**SERPINB9 (Serpin family B member 9), Equus caballus**

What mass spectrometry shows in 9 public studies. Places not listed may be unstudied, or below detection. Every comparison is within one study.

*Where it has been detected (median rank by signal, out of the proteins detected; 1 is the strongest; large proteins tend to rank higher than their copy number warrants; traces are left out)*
* superficial digital flexor tendon; #200 of 4600 (1 study)
* common digital extensor tendon; #190 of 3800 (1 study)
* deep digital flexor tendon; #250 of 3900 (1 study)
* myofibroblasts; #280 of 3200 (1 study)
* articular cartilage; #380 of 3000 (1 study)
* uterine fluid; #130 of 360 (1 study)
* right atrium; #680 of 3900 (2 studies, 660 to 700)
* left atrium; #660 of 3100 (3 studies, 610 to 750)
* dental pulp; #370 of 880 (1 study)
* endometrium; #600 of 2000 (1 study)
* right ventricle; #920 of 4600 (1 study)
* left ventricle; #1200 of 3600 (2 studies, 960 to 1400)